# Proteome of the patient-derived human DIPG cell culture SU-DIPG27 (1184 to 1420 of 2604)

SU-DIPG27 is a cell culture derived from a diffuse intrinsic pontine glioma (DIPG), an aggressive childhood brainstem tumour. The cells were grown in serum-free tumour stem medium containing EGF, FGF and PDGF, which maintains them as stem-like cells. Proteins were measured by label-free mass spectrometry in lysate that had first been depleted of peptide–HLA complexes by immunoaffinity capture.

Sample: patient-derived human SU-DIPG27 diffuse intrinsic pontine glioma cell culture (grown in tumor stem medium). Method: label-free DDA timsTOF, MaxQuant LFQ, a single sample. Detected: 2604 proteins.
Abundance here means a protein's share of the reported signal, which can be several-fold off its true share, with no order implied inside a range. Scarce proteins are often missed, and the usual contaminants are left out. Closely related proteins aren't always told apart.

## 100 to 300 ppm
- ACSS1
- ACTL6A
- AGPAT5
- ARL3
- BRD4
- CDC37
- CDK11A
- CGGBP1
- CHAMP1
- DCTN2
- DDX56
- DNM2
- ECHS1
- EIF2S3/EIF2S3B
- EPDR1
- FKBP5
- GCN1
- GMPS
- KLC1
- LARP7
- LDAH
- LEMD2
- MAP2K2
- ME2
- MLLT11
- MTCH1
- NCAPD2
- NDUFA8
- NDUFB4
- NDUFS1
- NIFK
- NSDHL
- NT5DC2
- NUP133
- NUP153
- PDIA4
- PLRG1
- POSTN
- PPIL1
- PPP1R10
- PSMC5
- RFC5
- RHOT2
- SALL2
- SARS2
- SEPTIN11
- SFXN3
- SMARCC2
- SMC3
- STRBP
- TGFBI
- TPX2
- UNG
- USP9X
- UTP20
- XPNPEP1
- XPO5
- XRCC1
- ZMYND8

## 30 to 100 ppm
- ACO1
- ACSL1
- ADD1
- ADGRG1
- ADSS2
- ALDH16A1
- ANGPTL2
- AP2M1
- ARCN1
- ARPC5L
- ATAT1
- ATP1B2
- B3GAT3
- BABAM2
- BCAS2
- BTBD17
- BTF3L4
- CAPNS1
- CASK
- CCDC86
- CELF2
- CEP170
- CFL2
- CHD1L
- CKAP5
- COMMD8
- COPS8
- COQ6
- CPM
- CPNE1
- CPSF1
- CPVL
- CTR9
- CTSB
- CUL3
- CUTA
- DCLK2
- DCX
- DDX19A
- DNAJC11
- DNMT3A
- DNTTIP2
- ECI1
- ECI2
- EEF1E1
- EHD1
- EIF1AX/EIF1AY
- EIF2AK2
- EIF2B1
- EIF2S2
- EIF3G
- EIF4G2
- EIF5
- EIF6
- ELAC2
- ELAVL4
- ELOC
- EMG1
- ERLIN2
- FAM136A
- FMOD
- FOXK1
- FSTL1
- G6PD
- GATAD2B
- GNL1
- GRB2
- GRPEL1
- GTPBP1
- GUK1
- HEXA
- HIBCH
- HTRA2
- IGF2BP2
- IPO4
- KDM3B
- KRAS
- LARS2
- LSS
- LYPLA2
- MAPRE2
- MARCKSL1
- MBD3
- MCRIP1
- MESD
- METAP1
- MICOS13
- MKI67
- MMTAG2
- MRE11
- MRPL19
- MRPL38
- MRPL39
- MRPL4
- MRPS27
- MRPS34
- MSH2
- MST1
- MT-ND1
- MTREX
- MTX1
- MVK
- MYL6B
- NAGA
- NAMPT
- NDUFAF4
- NDUFAF7
- NDUFB10
- NDUFS7
- NEDD8
- NELFCD
- NFIB
- NFS1
- NOP10
- NPTN
- NSD2
- NSUN2
- NUDCD1
- PAFAH1B1
- PBRM1
- PES1
- PFKL
- PITPNB
- PLOD1
- PLPBP
- POFUT1
- POGLUT1
- POLD1
- POLDIP2
- PPHLN1
- PPID
- PPIF
- PPP2R5C
- PPP2R5D
- PPP5C
- PRRC2A
- PTCD3
- PWP2
- RBM12B
- RPA2
- RPRD2
- RRP1B
- SAMHD1
- SAP18
- SCAF8
- SCAMP3
- SH3BGRL
- SLC1A5
- SLC25A10
- SLC7A1
- SLTM
- SMARCB1
- SMARCE1
- SMC2
- SON
- SRI
- SRPRA
- STT3A
- SUCLG1
- SUMF2
- TAGLN3
- THOC3
- THOC5
- THOP1
- TMEM201
- TMEM68
- TP53I3
- TPD52
- TPD52L2
- TSPO
- UBE2D3/UBE2D2
- UPF1
- VPS35
- WDR43
- YWHAQ
- ZC3H15
- ZNF326
- ZNF638